## NVIE_028570 – CARDB domain-containing protein in Nitrososphaera viennensis [A0A060HUM0]

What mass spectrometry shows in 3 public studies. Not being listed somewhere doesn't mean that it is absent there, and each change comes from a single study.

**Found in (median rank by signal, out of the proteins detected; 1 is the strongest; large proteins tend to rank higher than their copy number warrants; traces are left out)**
- cultured cells | #110 of 1100 (2 studies)

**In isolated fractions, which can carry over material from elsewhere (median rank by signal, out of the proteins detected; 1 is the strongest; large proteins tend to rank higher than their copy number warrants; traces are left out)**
- cultured cells, membranes | #12 of 530 (1 study)

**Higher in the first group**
- Nitrososphaera viennensis strain EN76 cultures | 0.1 mM vs 2 mM inorganic carbon, with catalase | 1.6× (n=9)

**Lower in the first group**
- Nitrososphaera viennensis strain EN76 cultures | 0 mM vs 0.25 mM inorganic carbon, with pyruvate | 1.8× (n=5)